# Brigatinib versus vehicle in mouse Eml4-Alk variant 3 lung tumour-derived cells

Brigatinib is a second-generation ALK tyrosine kinase inhibitor that also inhibits other kinases. It was applied to cells derived from mouse lung tumours driven by Eml4-Alk variant 3, a variant associated with poorer inhibitor responses, and compared with DMSO-treated cells from the same tumours.

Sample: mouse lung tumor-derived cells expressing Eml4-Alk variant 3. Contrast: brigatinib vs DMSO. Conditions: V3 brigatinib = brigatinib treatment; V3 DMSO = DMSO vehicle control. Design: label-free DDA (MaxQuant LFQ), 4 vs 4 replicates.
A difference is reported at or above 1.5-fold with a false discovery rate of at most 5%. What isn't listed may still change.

Of 1788 proteins compared, 15 were higher and none lower in “V3 brigatinib” than in “V3 DMSO”.

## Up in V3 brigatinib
* Caldesmon 1 (Cald1); 6.3x, 4/4 agree, q=0.007
* Caveolae-associated protein 1 (Cavin1); 3.5x, 4/4 agree, q=0.03
* Myosin-9 (Myh9); 2.7x, 4/4 agree, q=0.03

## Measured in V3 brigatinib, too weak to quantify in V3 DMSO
* Fibronectin (Fn1); 4/4 replicates
* Neural cell adhesion molecule 1 (Ncam1); 4/4 replicates
* Serine/threonine-protein kinase DCLK1 (Dclk1); 4/4 replicates
* Peroxisomal carnitine O-octanoyltransferase (Crot); 4/4 replicates
* Adenylate kinase isoenzyme 1 (Ak1); 4/4 replicates
* Band 4.1-like protein 1 (Epb41l1); 4/4 replicates
* Microtubule-associated protein 1A (Map1a); 4/4 replicates
* Myeloid-associated differentiation marker (Myadm); 4/4 replicates
* Aldehyde dehydrogenase family 3 member A2 (Aldh3a2); 4/4 replicates
* Fermitin family homolog 2 (Fermt2); 4/4 replicates
* Leukocyte elastase inhibitor (Serpinb9); 4/4 replicates
* Cytochrome c oxidase subunit 5B, mitochondrial (Cox5b); 4/4 replicates

The proteins that go up are mostly linked to adhesion and the actin cytoskeleton: caldesmon, caveolae-associated protein 1, myosin-9, and fibronectin and kindlin-2 (FERMT2), which were detected only in treated cells. Proteins seen in only one condition are likely near the detection limit, so their size of change is uncertain.